ZEAMMB73_Zm00001d002006 Plasma membrane ATPase in Zea mays

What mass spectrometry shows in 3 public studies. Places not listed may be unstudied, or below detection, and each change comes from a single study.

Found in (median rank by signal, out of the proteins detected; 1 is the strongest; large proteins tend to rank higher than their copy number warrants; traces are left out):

root (Zea mays with Herbaspirillum seropedicae)  #590 of 1000 (1 study)
root  #910 of 2200 (1 study)

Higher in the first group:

leaves of drought-sensitive popcorn inbred line L61 (Zea mays var. everta); water stress vs well-watered: 1.6-fold (n=3)
leaves of drought-tolerant popcorn inbred line L71 (Zea mays var. everta); water stress vs well-watered: 2.5-fold (n=3)